Anionic metabolites in feces of healthy adults on an unrestricted diet (CE-TOFMS, negative mode)

During a phase with no dietary restriction other than a ban on medicines and supplements, healthy adults froze their own stool samples. Metabolites were extracted from freeze-dried feces with methanol, chloroform and water. Organic acids and other anions were measured by capillary electrophoresis time-of-flight mass spectrometry in negative mode.

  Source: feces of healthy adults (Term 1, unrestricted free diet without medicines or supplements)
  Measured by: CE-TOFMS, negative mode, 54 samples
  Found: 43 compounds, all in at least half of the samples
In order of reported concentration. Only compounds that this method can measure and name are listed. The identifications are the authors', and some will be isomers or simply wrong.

rank,molecule,seen_in
1,Propionic acid,54/54
2,Butyric acid,54/54
3,Cholic acid,54/54
4,Succinic acid,54/54
5,3-(4-Hydroxyphenyl)propionic acid,52/54
6,Lactic acid,54/54
7,Glutaric acid,54/54
8,N-Acetylaspartic acid,53/54
9,3-Phenylpropionic acid,52/54
10,2-Hydroxypentanoic acid,53/54
11,Nicotinic acid,51/54
12,trans-Cinnamic acid,54/54
13,N-Acetylglutamic acid,54/54
14,Adipic acid,54/54
15,3-Hydroxybutyric acid,50/54
16,Pimelic acid,54/54
17,Malonic acid,54/54
18,Malic acid,54/54
19,2-Hydroxy-4-methylpentanoic acid,45/54
20,Hexanoic acid,47/54
21,Gentisic acid,51/54
22,N-Acetylneuraminic acid,42/54
23,Pantothenic acid,53/54
24,Isethionic acid,46/54
25,Sinapic acid,29/54
26,Phenaceturic acid,35/54
27,N-Acetyl-beta-alanine,45/54
28,Azelaic acid,54/54
29,2-Hydroxyoctanoic acid,44/54
30,Glycerol 3-phosphate,48/54
31,Uric acid,29/54
32,Taurocholic acid,32/54
33,Glycocholic acid,33/54
34,Nonanoic acid,42/54
35,AMP,37/54
36,Octanoic acid,27/54
37,4-Pyridoxic acid,54/54
38,Dodecanedioic acid,39/54
39,N-Acetylglucosamine 1-phosphate,29/54
40,Cysteic acid,46/54
41,N-Acetylleucine,47/54
42,Citraconic acid,51/54
43,Sebacic acid,50/54

Propionate and butyrate, short-chain fatty acids made by bacterial fermentation of dietary fibre, lead the list, followed by the primary bile acid cholate and the fermentation intermediates succinate and lactate. Phenylpropionic and hydroxyphenylpropionic acids are bacterial breakdown products of aromatic amino acids and dietary polyphenols.